# Adamts3 (A disintegrin-like and metallopeptidase (reprolysin type) with thrombospondin type 1 motif, 3) in Mus musculus [E9Q287]

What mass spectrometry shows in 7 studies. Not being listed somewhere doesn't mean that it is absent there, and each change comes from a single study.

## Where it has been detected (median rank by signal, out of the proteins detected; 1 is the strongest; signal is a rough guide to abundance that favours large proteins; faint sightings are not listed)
- cerebrospinal fluid | #320 of 1900 (4 studies, 250 to 380)
- cortical neurons | #2800 of 8600 (1 study)
- primary neurons | #4500 of 9200 (1 study)
- lung fibroblasts | #4500 of 7100 (1 study)

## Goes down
- quiescent primary lung fibroblasts from mice, grown to confluence in culture; 32 °C vs 37 °C, both in 350 mOsm/l medium: 1.3× (n=2)